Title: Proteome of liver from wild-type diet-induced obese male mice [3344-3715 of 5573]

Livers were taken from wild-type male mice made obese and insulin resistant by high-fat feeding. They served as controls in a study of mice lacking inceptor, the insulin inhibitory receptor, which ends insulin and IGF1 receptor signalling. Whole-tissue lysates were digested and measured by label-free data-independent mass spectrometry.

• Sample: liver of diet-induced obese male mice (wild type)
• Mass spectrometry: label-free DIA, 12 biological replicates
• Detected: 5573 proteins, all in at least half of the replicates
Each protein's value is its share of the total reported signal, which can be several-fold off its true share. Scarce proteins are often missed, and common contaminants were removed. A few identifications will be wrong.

rank,symbol,protein,share (ppm),seen in
3344,Vps13d,"Isoform of B1ART2, UBA domain-containing protein",19,10/12
3345,Pawr,PRKC apoptosis WT1 regulator protein,19,11/12
3346,Kpna1,Importin subunit alpha-5,19,10/12
3347,Hnmt,Histamine N-methyltransferase,19,10/12
3348,Tdrkh,Tudor and KH domain-containing protein,19,10/12
3349,Sumo3,Small ubiquitin-related modifier 3,19,11/12
3350,Dhodh,"Dihydroorotate dehydrogenase (quinone), mitochondrial",19,11/12
3351,Sbno1,"Isoform of Q689Z5, Protein strawberry notch homolog 1",19,11/12
3352,Scaf11,RING-type domain-containing protein,19,11/12
3353,Psmb9,Proteasome subunit beta type-9,19,7/12
3354,Glrx5,"Glutaredoxin-related protein 5, mitochondrial",19,9/12
3355,Fbxo21,F-box only protein 21,19,11/12
3356,Ank3,"Isoform of G5E8K5, Ankyrin-3",19,12/12
3357,Api5,Apoptosis inhibitor 5,19,12/12
3358,Ppp2r5e,Serine/threonine-protein phosphatase 2A 56 kDa regulatory subunit epsilon isoform,19,11/12
3359,Ywhah,14-3-3 protein eta,19,11/12
3360,Lcmt1,"Isoform of A0A0U1RNF2, Leucine carboxyl methyltransferase 1",19,9/12
3361,Myorg,Myogenesis-regulating glycosidase,19,9/12
3362,Parp12,Protein mono-ADP-ribosyltransferase PARP12,19,9/12
3363,Rnase4,"Isoform of Q9JJH1, RNAse_Pc domain-containing protein",19,11/12
3364,Dync1i1,Cytoplasmic dynein 1 intermediate chain 1,18,6/12
3365,Tep1,Telomerase protein component 1,18,10/12
3366,Csrp3,Cysteine and glycine-rich protein 3,18,12/12
3367,Amy2a5,Pancreatic alpha-amylase 2a5,18,10/12
3368,Celf2,CUGBP Elav-like family member 2,18,12/12
3369,Flot1,Flotillin-1,18,9/12
3370,Isca2,"Iron-sulfur cluster assembly 2 homolog, mitochondrial",18,10/12
3371,Cr1l,Complement component receptor 1-like protein,18,12/12
3372,Herc4,Probable E3 ubiquitin-protein ligase HERC4,18,10/12
3373,Llgl2,LLGL scribble cell polarity complex component 2,18,9/12
3374,Zfpl1,Zinc finger protein-like 1,18,9/12
3375,Vrk3,Serine/threonine-protein kinase VRK3,18,10/12
3376,Uaca,Uveal autoantigen with coiled-coil domains and ankyrin repeats,18,11/12
3377,Tmx2,Thioredoxin-related transmembrane protein 2,18,11/12
3378,Rad21,Double-strand-break repair protein rad21 homolog,18,8/12
3379,Fam120c,Constitutive coactivator of PPAR-gamma-like protein 2,18,11/12
3380,Cdk5rap3,CDK5 regulatory subunit-associated protein 3,18,11/12
3381,Lsr,Lipolysis-stimulated lipoprotein receptor,18,10/12
3382,Farp1,"FERM, ARHGEF and pleckstrin domain-containing protein 1",18,12/12
3383,Adnp,Activity-dependent neuroprotector homeobox protein,18,11/12
3384,Cdkal1,Threonylcarbamoyladenosine tRNA methylthiotransferase,18,9/12
3385,Msmo1,Methylsterol monooxygenase 1,18,10/12
3386,Trmt61a,tRNA (adenine(58)-N(1))-methyltransferase catalytic subunit TRMT61A,18,9/12
3387,Itch,E3 ubiquitin-protein ligase Itchy,18,9/12
3388,Stam2,Signal transducing adapter molecule 2,18,8/12
3389,Ahcyl1,S-adenosylhomocysteine hydrolase-like protein 1,18,11/12
3390,Rasal2,"Isoform of E9PW37, RAS protein activator-like 2",18,9/12
3391,Ktn1,"Isoform of Q61595, Rib_recp_KP_reg domain-containing protein",18,12/12
3392,Pla2g6,85/88 kDa calcium-independent phospholipase A2,18,10/12
3393,Nek7,Serine/threonine-protein kinase Nek7,18,10/12
3394,Alkbh3,Alpha-ketoglutarate-dependent dioxygenase alkB homolog 3,18,9/12
3395,Flot2,Flotillin-2,18,11/12
3396,Mpdz,Multiple PDZ domain protein,18,11/12
3397,Lipt2,"Octanoyl-[acyl-carrier-protein]:protein N-octanoyltransferase LIPT2, mitochondrial",18,9/12
3398,Atp1b3,Sodium/potassium-transporting ATPase subunit beta-3,18,11/12
3399,Nif3l1,NIF3-like protein 1,18,9/12
3400,Slc25a46,Mitochondrial outer membrane protein SLC25A46,18,11/12
3401,Pigk,GPI-anchor transamidase,18,9/12
3402,Myo5b,Unconventional myosin-Vb,18,11/12
3403,Ang,Angiogenin,18,9/12
3404,Tmx3,Protein disulfide-isomerase TMX3,18,7/12
3405,Acsl6,Long-chain-fatty-acid--CoA ligase 6,18,6/12
3406,Ythdf1,YTH domain-containing family protein 1,18,12/12
3407,Gatad2b,Transcriptional repressor p66-beta,18,12/12
3408,Sumo2,Small ubiquitin-related modifier 2,18,6/12
3409,Vbp1,Prefoldin subunit 3,18,12/12
3410,Ppp4r1,Serine/threonine-protein phosphatase 4 regulatory subunit 1,18,11/12
3411,Sypl1,Synaptophysin-like protein 1,18,11/12
3412,Rnf126,E3 ubiquitin-protein ligase RNF126,18,10/12
3413,Elac2,Zinc phosphodiesterase ELAC protein 2,18,11/12
3414,Rheb,GTP-binding protein Rheb,18,11/12
3415,Drg2,Developmentally-regulated GTP-binding protein 2,18,10/12
3416,Atg12,Ubiquitin-like protein ATG12,18,10/12
3417,Exoc2,Exocyst complex component 2,18,11/12
3418,Cd68,Macrosialin,18,7/12
3419,Ccdc93,Coiled-coil domain-containing protein 93,18,12/12
3420,Cpsf3,Cleavage and polyadenylation specificity factor subunit 3,18,9/12
3421,Rmnd5a,E3 ubiquitin-protein ligase RMND5A,18,12/12
3422,Dgcr8,Microprocessor complex subunit DGCR8,18,7/12
3423,Zcchc24,Zinc finger CCHC domain-containing protein 24,18,12/12
3424,Hspbp1,Hsp70-binding protein 1,18,10/12
3425,Cfb,Complement factor B,18,8/12
3426,Ubl4a,Ubiquitin-like protein 4A,18,11/12
3427,Cavin2,Caveolae-associated protein 2,18,12/12
3428,Zbtb8os,Protein archease,18,9/12
3429,Heatr5b,HEAT repeat-containing protein 5B,18,11/12
3430,Cadm1,Cell adhesion molecule 1,18,11/12
3431,Erg28,Ergosterol biosynthetic protein 28 homolog,18,9/12
3432,Trip6,Thyroid receptor-interacting protein 6,18,10/12
3433,Dhx29,ATP-dependent RNA helicase DHX29,18,11/12
3434,Stat2,"Isoform of Q9WVL2, Signal transducer and activator of transcription",18,9/12
3435,Itih1,Inter-alpha-trypsin inhibitor heavy chain H1,18,11/12
3436,Lpin2,"Isoform of Q99PI5, Phosphatidate phosphatase",18,11/12
3437,Ndrg3,Protein NDRG3,18,12/12
3438,Pofut1,GDP-fucose protein O-fucosyltransferase 1,18,9/12
3439,Mapk8ip3,C-Jun-amino-terminal kinase-interacting protein 3,18,9/12
3440,Aftph,Aftiphilin,18,12/12
3441,Trappc3,Trafficking protein particle complex subunit 3,18,10/12
3442,Ppil3,Peptidyl-prolyl cis-trans isomerase-like 3,18,11/12
3443,Dhrsx,Polyprenol dehydrogenase,18,9/12
3444,Foxred1,FAD-dependent oxidoreductase domain-containing protein 1,17,10/12
3445,Cobl,Protein cordon-bleu,17,12/12
3446,Macroh2a2,Core histone macro-H2A.2,17,12/12
3447,Rab3gap1,Rab3 GTPase-activating protein catalytic subunit,17,11/12
3448,Swi5,DNA repair protein SWI5 homolog,17,11/12
3449,Tsg101,Tumor susceptibility gene 101 protein,17,12/12
3450,Slc2a9,"Solute carrier family 2, facilitated glucose transporter member 9",17,12/12
3451,Wdr20,WD_REPEATS_REGION domain-containing protein,17,10/12
3452,Pde12,"2',5'-phosphodiesterase 12",17,12/12
3453,Naa20,N-alpha-acetyltransferase 20,17,12/12
3454,Dmac2l,"ATP synthase subunit s, mitochondrial",17,11/12
3455,Mad1l1,Mitotic spindle assembly checkpoint protein MAD1,17,9/12
3456,Pacs2,Phosphofurin acidic cluster sorting protein 2,17,9/12
3457,Elp1,Elongator complex protein 1,17,12/12
3458,Top2b,DNA topoisomerase 2-beta,17,11/12
3459,Ints3,Integrator complex subunit 3,17,9/12
3460,Hbs1l,HBS1-like protein,17,12/12
3461,Serpinb6,Serpin B6,17,12/12
3462,Ubtf,Nucleolar transcription factor 1,17,11/12
3463,Timm50,Mitochondrial import inner membrane translocase subunit TIM50,17,9/12
3464,Bst2,Bone marrow stromal antigen 2,17,10/12
3465,Fastkd2,"FAST kinase domain-containing protein 2, mitochondrial",17,11/12
3466,Steap3,"Isoform of Q8CI59, Metalloreductase STEAP3",17,7/12
3467,Aprt,Adenine phosphoribosyltransferase,17,11/12
3468,Ahcyl2,"Isoform of Q68FL4, AdoHcyase_NAD domain-containing protein",17,12/12
3469,Arnt,Aryl hydrocarbon receptor nuclear translocator,17,9/12
3470,Gtf3c5,General transcription factor 3C polypeptide 5,17,7/12
3471,Hmgb3,High mobility group protein B3,17,11/12
3472,Vta1,Vacuolar protein sorting-associated protein VTA1 homolog,17,9/12
3473,Alg13,UDP-N-acetylglucosamine transferase subunit ALG13,17,12/12
3474,Txlng,Gamma-taxilin,17,11/12
3475,Cbfb,Core-binding factor subunit beta,17,10/12
3476,Mrps18b,Small ribosomal subunit protein mS40,17,12/12
3477,Hnrnph3,Heterogeneous nuclear ribonucleoprotein H3,17,11/12
3478,Dnajb12,DnaJ homolog subfamily B member 12,17,12/12
3479,Sik3,Serine/threonine-protein kinase SIK3,17,10/12
3480,Hnrnpa0,Heterogeneous nuclear ribonucleoprotein A0,17,12/12
3481,Hectd3,E3 ubiquitin-protein ligase HECTD3,17,11/12
3482,Fto,Alpha-ketoglutarate-dependent dioxygenase FTO,17,11/12
3483,Cog8,Conserved oligomeric Golgi complex subunit 8,17,8/12
3484,Pikfyve,1-phosphatidylinositol 3-phosphate 5-kinase,17,12/12
3485,Stx18,Syntaxin-18,17,9/12
3486,Clec3b,Tetranectin,17,6/12
3487,Lmnb1,Lamin-B1,17,12/12
3488,Zranb2,Zinc finger Ran-binding domain-containing protein 2,17,11/12
3489,Hp1bp3,Heterochromatin protein 1-binding protein 3,17,12/12
3490,Arl8a,ADP-ribosylation factor-like protein 8A,17,8/12
3491,Reep5,"Isoform of Q60870, Receptor expression-enhancing protein",17,9/12
3492,Thnsl1,Threonine synthase-like 1,17,11/12
3493,Efr3a,Protein EFR3 homolog A,17,9/12
3494,Slc27a4,Long-chain fatty acid transport protein 4,17,9/12
3495,Iglc1,Ig lambda-1 chain C region,17,11/12
3496,Atpif1,"Isoform of O35143, ATP synthase F1 subunit epsilon",17,7/12
3497,Rbm15,RNA-binding protein 15,17,9/12
3498,Adam23,Disintegrin and metalloproteinase domain-containing protein 23,17,9/12
3499,Trmt5,tRNA (guanine(37)-N(1))-methyltransferase,17,11/12
3500,Galnt2,Polypeptide N-acetylgalactosaminyltransferase 2,17,9/12
3501,Golga5,Golgin subfamily A member 5,17,12/12
3502,Atp6v1h,V-type proton ATPase subunit H,17,12/12
3503,Tap2,Antigen peptide transporter 2,17,7/12
3504,Rab4a,Ras-related protein Rab-4A,17,9/12
3505,P2rx4,P2X purinoceptor 4,17,10/12
3506,U2surp,U2 snRNP-associated SURP motif-containing protein,17,10/12
3507,Psd3,PH and SEC7 domain-containing protein 3,17,12/12
3508,Hdac1,Histone deacetylase 1,17,12/12
3509,Pus1,Pseudouridylate synthase 1 homolog,17,10/12
3510,Timm21,Mitochondrial import inner membrane translocase subunit Tim21,17,9/12
3511,Rock2,"Isoform of P70336, Rho-associated protein kinase",17,11/12
3512,Arid1b,AT-rich interactive domain-containing protein 1B,17,10/12
3513,Man2a1,Alpha-mannosidase 2,17,12/12
3514,Camk2b,"Isoform of P28652, Calcium/calmodulin-dependent protein kinase",17,8/12
3515,Cfdp1,Craniofacial development protein 1,17,8/12
3516,Ngef,Ephexin-1,17,11/12
3517,Pdcl3,Phosducin-like protein 3,17,11/12
3518,Fmo4,Dimethylaniline monooxygenase [N-oxide-forming] 4,17,10/12
3519,Cog2,Conserved oligomeric Golgi complex subunit 2,17,9/12
3520,Os9,Protein OS-9,17,11/12
3521,Fxr1,RNA-binding protein FXR1,17,10/12
3522,Ate1,Arginyl-tRNA--protein transferase 1,16,11/12
3523,Trabd,TraB domain-containing protein,16,8/12
3524,Dnmt1,DNA (cytosine-5)-methyltransferase 1,16,10/12
3525,Gprin3,G protein-regulated inducer of neurite outgrowth 3,16,12/12
3526,Rasa3,Ras GTPase-activating protein 3,16,11/12
3527,Map2k5,Dual specificity mitogen-activated protein kinase kinase 5,16,8/12
3528,Seh1l,Nucleoporin SEH1,16,11/12
3529,Cfap36,Cilia- and flagella-associated protein 36,16,11/12
3530,Rab8a,Ras-related protein Rab-8A,16,11/12
3531,Sil1,Nucleotide exchange factor SIL1,16,7/12
3532,Alg5,Dolichyl-phosphate beta-glucosyltransferase,16,6/12
3533,Epn1,Epsin-1,16,12/12
3534,Mrps31,Small ribosomal subunit protein mS31,16,12/12
3535,Rbmxl1,"RNA binding motif protein, X-linked-like-1",16,11/12
3536,Naa35,"N-alpha-acetyltransferase 35, NatC auxiliary subunit",16,7/12
3537,Klc2,"Isoform of O88448, Kinesin light chain",16,10/12
3538,Pdgfrb,Platelet-derived growth factor receptor beta,16,9/12
3539,Nup50,Nuclear pore complex protein Nup50,16,11/12
3540,Abca7,ATP-binding cassette sub-family A member 7,16,9/12
3541,Xrn2,5'-3' exoribonuclease 2,16,10/12
3542,Mrpl49,Large ribosomal subunit protein mL49,16,11/12
3543,Osgep,tRNA N6-adenosine threonylcarbamoyltransferase,16,10/12
3544,Kif1c,Kinesin-like protein KIF1C,16,11/12
3545,Nedd4l,E3 ubiquitin-protein ligase NEDD4-like,16,10/12
3546,Gnas,Guanine nucleotide-binding protein G(s) subunit alpha isoforms XLas,16,9/12
3547,Golga3,Golgin subfamily A member 3,16,12/12
3548,Dynlt3,Dynein light chain Tctex-type 3,16,7/12
3549,Cox19,Cytochrome c oxidase assembly protein COX19,16,8/12
3550,Cnot9,CCR4-NOT transcription complex subunit 9,16,9/12
3551,Cpsf1,Cleavage and polyadenylation specificity factor subunit 1,16,10/12
3552,Ppm1f,Protein phosphatase 1F,16,9/12
3553,Gbp6,Guanylate-binding protein 6,16,11/12
3554,Alg12,"Dol-P-Man:Man(7)GlcNAc(2)-PP-Dol alpha-1,6-mannosyltransferase",16,6/12
3555,Arhgap42,Rho GTPase-activating protein 42,16,11/12
3556,Ccdc50,Coiled-coil domain-containing protein 50,16,9/12
3557,Mink1,Misshapen-like kinase 1,16,11/12
3558,Taf4,"Isoform of E9QAP7, TAFH domain-containing protein",16,9/12
3559,Dctn3,Dynactin subunit 3,16,9/12
3560,Abhd5,1-acylglycerol-3-phosphate O-acyltransferase ABHD5,16,7/12
3561,Cpsf4,Cleavage and polyadenylation specificity factor subunit 4,16,8/12
3562,Pgghg,Protein-glucosylgalactosylhydroxylysine glucosidase,16,9/12
3563,Fars2,"Phenylalanine--tRNA ligase, mitochondrial",16,9/12
3564,Ap5s1,"Isoform of Q9D742, AP-5 complex subunit sigma-1",16,8/12
3565,Swap70,Switch-associated protein 70,16,11/12
3566,Abcb6,ATP-binding cassette sub-family B member 6,16,9/12
3567,Ccar2,Cell cycle and apoptosis regulator protein 2,16,11/12
3568,Eml4,Echinoderm microtubule-associated protein-like 4,16,12/12
3569,Commd2,COMM domain-containing protein 2,16,10/12
3570,Arfgef2,Brefeldin A-inhibited guanine nucleotide-exchange protein 2,16,11/12
3571,Zc3h18,Zinc finger CCCH domain-containing protein 18,16,11/12
3572,Erc2,ERC protein 2,16,10/12
3573,Dus3l,tRNA-dihydrouridine(47) synthase [NAD(P)(+)]-like,16,11/12
3574,Ptk2b,Protein-tyrosine kinase 2-beta,16,11/12
3575,Syne2,Nesprin-2,16,11/12
3576,Rnf123,E3 ubiquitin-protein ligase RNF123,16,11/12
3577,Klhl9/Klhl13,Kelch-like protein 9,16,8/12
3578,Rmnd1,Required for meiotic nuclear division protein 1 homolog,16,8/12
3579,Tom1,Target of Myb1 membrane trafficking protein,16,12/12
3580,Mocs3,Adenylyltransferase and sulfurtransferase MOCS3,16,8/12
3581,Zyx,Zyxin,16,12/12
3582,Msh6,DNA mismatch repair protein Msh6,16,11/12
3583,Parp10,Protein mono-ADP-ribosyltransferase PARP10,16,9/12
3584,Med8,Mediator of RNA polymerase II transcription subunit 8,16,10/12
3585,Kank2,KN motif and ankyrin repeat domain-containing protein 2,16,12/12
3586,Parp14,Protein mono-ADP-ribosyltransferase PARP14,16,11/12
3587,Phldb2,Pleckstrin homology-like domain family B member 2,16,12/12
3588,Rps6kb1,Ribosomal protein S6 kinase beta-1,16,10/12
3589,Dtnb,Dystrobrevin beta,16,10/12
3590,Met,Hepatocyte growth factor receptor,16,6/12
3591,Ppp2r1b,Serine/threonine-protein phosphatase 2A 65 kDa regulatory subunit A beta isoform,16,11/12
3592,Cdc26,Anaphase-promoting complex subunit CDC26,16,11/12
3593,Pkp4,Plakophilin-4,16,11/12
3594,Fam83h,Protein FAM83H,16,12/12
3595,Slc25a25,Mitochondrial adenyl nucleotide antiporter SLC25A25,16,10/12
3596,Znfx1,NFX1-type zinc finger-containing protein 1,16,11/12
3597,Armc6,Armadillo repeat-containing protein 6,16,9/12
3598,Prkar2b,cAMP-dependent protein kinase type II-beta regulatory subunit,16,9/12
3599,Pabpn1,Polyadenylate-binding protein 2,16,10/12
3600,Ablim1,"Isoform of Q8K4G5, Actin-binding LIM protein 1",16,12/12
3601,Ciapin1,Anamorsin,16,12/12
3602,Mcmbp,Mini-chromosome maintenance complex-binding protein,16,10/12
3603,Cd47,"Isoform of Q61735, Integrin-associated protein",15,7/12
3604,Dmac2,Distal membrane-arm assembly complex protein 2,15,12/12
3605,Nudt5,ADP-sugar pyrophosphatase,15,12/12
3606,Pitpnc1,Cytoplasmic phosphatidylinositol transfer protein 1,15,11/12
3607,Pla2g12b,Group XIIB secretory phospholipase A2-like protein,15,11/12
3608,Ccnt1,Cyclin-T1,15,11/12
3609,Trappc12,Trafficking protein particle complex subunit 12,15,11/12
3610,H1-1,Histone H1.1,15,8/12
3611,Cpeb2,Cytoplasmic polyadenylation element-binding protein 2,15,11/12
3612,Cdc42bpa,Serine/threonine-protein kinase MRCK alpha,15,10/12
3613,Ubap2l,Ubiquitin-associated protein 2-like,15,12/12
3614,Tgfbi,Transforming growth factor-beta-induced protein ig-h3,15,11/12
3615,Hspa13,Heat shock 70 kDa protein 13,15,12/12
3616,Plpp6,Polyisoprenoid diphosphate/phosphate phosphohydrolase PLPP6,15,9/12
3617,Arhgef2,Rho guanine nucleotide exchange factor 2,15,10/12
3618,Klkb1,Plasma kallikrein,15,9/12
3619,Rbm27,RNA-binding protein 27,15,12/12
3620,Stx17,Syntaxin-17,15,9/12
3621,Rictor,Rapamycin-insensitive companion of mTOR,15,11/12
3622,Nolc1,Nucleolar and coiled-body phosphoprotein 1,15,12/12
3623,Clec1b,C-type lectin domain family 1 member B,15,8/12
3624,Mrpl4,Large ribosomal subunit protein uL4m,15,9/12
3625,Cox7a2l,"Cytochrome c oxidase subunit 7A2-like, mitochondrial",15,12/12
3626,Tm9sf2,Transmembrane 9 superfamily member 2,15,10/12
3627,Sec62,Translocation protein SEC62,15,11/12
3628,Gpaa1,GPI-anchor transamidase component GPAA1,15,9/12
3629,Abcg5,ATP-binding cassette sub-family G member 5,15,8/12
3630,Smarcc1,SWI/SNF complex subunit SMARCC1,15,12/12
3631,Ptpn9,Tyrosine-protein phosphatase non-receptor type 9,15,9/12
3632,Scyl1,"Isoform of Q9EQC5, Protein kinase domain-containing protein",15,11/12
3633,Cdk17,Cyclin-dependent kinase 17,15,10/12
3634,Ublcp1,Ubiquitin-like domain-containing CTD phosphatase 1,15,11/12
3635,Cdc37l1,Hsp90 co-chaperone Cdc37-like 1,15,12/12
3636,Vkorc1l1,Vitamin K epoxide reductase complex subunit 1-like protein 1,15,10/12
3637,Xrn1,"Isoform of P97789, 5'-3' exoribonuclease 1",15,12/12
3638,Arhgef11,"Isoform of Q68FM7, Rho guanine nucleotide exchange factor (GEF) 11",15,12/12
3639,Stk4,Serine/threonine-protein kinase 4,15,10/12
3640,Tbc1d5,TBC1 domain family member 5,15,12/12
3641,Myl9,Myosin regulatory light polypeptide 9,15,10/12
3642,Smc3,Structural maintenance of chromosomes protein 3,15,11/12
3643,Camk2a,"Isoform of P11798, Calcium/calmodulin-dependent protein kinase",15,7/12
3644,Cyp2u1,Cytochrome P450 2U1,15,10/12
3645,Hook3,Protein Hook homolog 3,15,12/12
3646,Golph3,Golgi phosphoprotein 3,15,12/12
3647,Ddhd1,"Isoform of Q80YA3, DDHD domain-containing protein",15,9/12
3648,Scap,Sterol regulatory element-binding protein cleavage-activating protein,15,9/12
3649,MGI:2138299,Ashwin,15,10/12
3650,Myl11,Myosin regulatory light chain 11,15,6/12
3651,Fkbp15,FK506-binding protein 15,15,12/12
3652,Ppp3cb,Serine/threonine-protein phosphatase 2B catalytic subunit beta isoform,15,12/12
3653,Prpf3,U4/U6 small nuclear ribonucleoprotein Prp3,15,8/12
3654,Srpk2,"Isoform of O54781, SRSF protein kinase 2",15,9/12
3655,Ylpm1,"Isoform of Q9R0I7, YLP motif-containing protein 1",15,12/12
3656,Rbm26,RNA-binding protein 26,15,11/12
3657,Arhgap10,Rho GTPase-activating protein 10,15,9/12
3658,Coro1c,Coronin-1C,15,12/12
3659,Nectin3,Nectin-3,15,10/12
3660,Ppp1r37,Protein phosphatase 1 regulatory subunit 37,15,10/12
3661,Pak4,Serine/threonine-protein kinase PAK 4,15,9/12
3662,Mcm10,Protein MCM10 homolog,15,8/12
3663,Thoc2,THO complex subunit 2,15,11/12
3664,Las1l,Ribosomal biogenesis protein LAS1L,15,8/12
3665,Il1rap,Interleukin-1 receptor accessory protein,15,9/12
3666,Iqsec2,IQ motif and SEC7 domain-containing protein 2,15,9/12
3667,Slc22a7,Solute carrier family 22 member 7,15,6/12
3668,Myo5a,Unconventional myosin-Va,15,9/12
3669,Plod1,"Procollagen-lysine,2-oxoglutarate 5-dioxygenase 1",15,6/12
3670,Igkv1-110,Ig-like domain-containing protein,15,9/12
3671,Smpd4,Sphingomyelin phosphodiesterase 4,15,9/12
3672,Slc25a16,Solute carrier family 25 member 16,15,10/12
3673,Gcc1,GRIP and coiled-coil domain-containing protein 1,15,9/12
3674,Sec24b,"Sec24-related gene family, member B (S. cerevisiae)",15,11/12
3675,Rufy1,RUN and FYVE domain-containing protein 1,15,12/12
3676,Slc35d1,Nucleotide sugar transporter SLC35D1,15,11/12
3677,ENSMUSG00000116563,"Predicted gene, 56451",15,11/12
3678,Crybg1,Crystallin beta-gamma domain-containing 1,15,9/12
3679,Tmem201,Transmembrane protein 201,15,8/12
3680,Sirt3,NAD-dependent protein deacetylase sirtuin-3,15,9/12
3681,Tmem245,Transmembrane protein 245,15,9/12
3682,Man1b1,"Endoplasmic reticulum mannosyl-oligosaccharide 1,2-alpha-mannosidase",15,11/12
3683,Pip4p2,"Type 2 phosphatidylinositol 4,5-bisphosphate 4-phosphatase",15,9/12
3684,Gpr107,Protein GPR107,15,9/12
3685,Tnpo1,Transportin-1,15,11/12
3686,Vps28,Vacuolar protein sorting-associated protein 28 homolog,14,10/12
3687,Bcs1l,Mitochondrial chaperone BCS1,14,9/12
3688,Gnaq,Guanine nucleotide-binding protein G(q) subunit alpha,14,8/12
3689,Pcf11,Pre-mRNA cleavage complex 2 protein Pcf11,14,8/12
3690,Tns2,Tensin-2,14,9/12
3691,Cog1,Conserved oligomeric Golgi complex subunit 1,14,9/12
3692,Hgsnat,Heparan-alpha-glucosaminide N-acetyltransferase,14,10/12
3693,Ptpn23,Tyrosine-protein phosphatase non-receptor type 23,14,10/12
3694,Rbm25,RNA-binding protein 25,14,12/12
3695,Dio1,Type I iodothyronine deiodinase,14,12/12
3696,Znf330,Zinc finger protein 330,14,10/12
3697,Stxbp3,Syntaxin-binding protein 3,14,11/12
3698,Tnks1bp1,182 kDa tankyrase-1-binding protein,14,12/12
3699,Thoc3,THO complex subunit 3,14,10/12
3700,Map1b,Microtubule-associated protein 1B,14,9/12
3701,Znf148,Zinc finger protein 148,14,11/12
3702,Ubr2,E3 ubiquitin-protein ligase UBR2,14,11/12
3703,Pgam2,Phosphoglycerate mutase 2,14,7/12
3704,Parn,Poly(A)-specific ribonuclease PARN,14,11/12
3705,Nfx1,Transcriptional repressor NF-X1,14,12/12
3706,Masp2,Mannan-binding lectin serine protease 2,14,11/12
3707,Wdr77,Methylosome protein WDR77,14,9/12
3708,Ogfod2,2-oxoglutarate and iron-dependent oxygenase domain-containing protein 2,14,9/12
3709,Camk1,Calcium/calmodulin-dependent protein kinase type 1,14,11/12
3710,Pea15,Astrocytic phosphoprotein PEA-15,14,12/12
3711,Smim11,Small integral membrane protein 11,14,11/12
3712,Larp4b,La-related protein 4B,14,12/12
3713,Apol9b,Apolipoprotein L 9b,14,10/12
3714,Tlk2/Tlk1,Serine/threonine-protein kinase tousled-like 2,14,9/12
3715,Kti12,Protein KTI12 homolog,14,11/12